## Sus scrofa P3H1, Prolyl 3-hydroxylase 1 [A0A287BT04]

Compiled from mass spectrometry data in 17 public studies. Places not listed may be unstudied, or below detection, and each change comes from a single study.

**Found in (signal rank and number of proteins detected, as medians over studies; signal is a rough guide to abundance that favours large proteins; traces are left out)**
* endometrium; #670 of 5100 (1 study)
* articular cartilage; #260 of 520 (1 study)
* granulosa cells; #940 of 3700 (2 studies, 910 to 980)
* airway leukocytes; #770 of 2400 (1 study)
* breast; #760 of 2200 (1 study)
* distal colon; #1400 of 3200 (1 study)
* anterior pituitary cells; #2300 of 6400 (1 study)
* artery; #1400 of 2100 (1 study)
* stomach pylorus; #1700 of 3000 (1 study)
* pancreas; #2500 of 6000 (1 study)
* proximal colon; #2100 of 3500 (1 study)
* left atrium; #2600 of 5200 (1 study)
* heart left ventricle; #2200 of 3500 (1 study)
* cecum; #2300 of 3500 (1 study)
* pancreatic ductal organoids; #3600 of 8300 (1 study)
* right atrium; #2800 of 5200 (1 study)
* longissimus dorsi muscle; #2800 of 5100 (1 study)
* lung; #2800 of 4600 (1 study)
* right ventricle; #3000 of 5000 (1 study)
* left ventricle; #3200 of 5000 (1 study)
* liver; #3500 of 5600 (1 study)

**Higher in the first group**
* skeletal muscle (tibialis cranialis) of 3.5-month-old pigs; Duchenne muscular dystrophy model (DMD exon 52 deletion) vs wild type: 2.4× (n=3)

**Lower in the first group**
* backfat of Ningxiang barrow pigs; 240 days vs 60 days of age: 1.7× (n=3)
* backfat of Ningxiang barrow pigs; 360 days vs 60 days of age: 1.7× (n=3)
* longissimus dorsi muscle of large-body Lijiang pigs; 6 months vs 0 months old, large-body Lijiang pigs: 2.6× (n=3)